# 5-keto-D-gluconate 5-reductase (idnO) in Escherichia coli

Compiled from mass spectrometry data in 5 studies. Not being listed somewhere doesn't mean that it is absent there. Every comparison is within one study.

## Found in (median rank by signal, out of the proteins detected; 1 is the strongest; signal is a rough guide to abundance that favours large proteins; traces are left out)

* cultured cells — no. 1700 of 2800 (3 studies, 1400 to 1800)

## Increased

* Escherichia coli K-12 MG1655 cultures; 5x rnpA49 amplification vs rnpA49 parent, both at 30 C: 1.4× (n=2)
* Escherichia coli K-12 MG1655 cultures; 5x rnpA49 amplification vs rnpA49 parent, both at 40 C: 1.9× (n=2)

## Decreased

* Escherichia coli K-12 MG1655 cultures; lon E240K suppressor vs rnpA49 parent, both at 30 C: 1.7× (n=2)
* Escherichia coli BW25113 cells grown in Mueller Hinton broth, stationary phase; tolC ybjP double deletion vs wild type, stationary phase: 1.6× (n=3)